Gallus gallus PLCL2 Phosphoinositide phospholipase C [F1P354]

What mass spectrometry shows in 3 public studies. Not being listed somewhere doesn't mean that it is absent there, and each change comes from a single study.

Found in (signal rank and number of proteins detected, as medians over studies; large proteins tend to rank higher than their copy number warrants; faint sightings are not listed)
- DT40 cells: rank 3500 of 6100 (1 study)
- bursa of Fabricius (Gallus gallus with Reticuloendotheliosis virus): rank 3600 of 5600 (1 study)
- brain: rank 4000 of 6300 (1 study)